# Equus caballus PAPSS2 – 3'-phosphoadenosine 5'-phosphosulfate synthase 2

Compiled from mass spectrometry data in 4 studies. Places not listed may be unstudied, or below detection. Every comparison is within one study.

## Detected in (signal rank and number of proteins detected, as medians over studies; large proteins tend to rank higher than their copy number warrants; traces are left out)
- yolk sac fluid — #110 of 660 (1 study)
- endometrium — #440 of 2000 (1 study)
- articular cartilage — #730 of 3000 (1 study)
- myofibroblasts — #1700 of 3200 (1 study)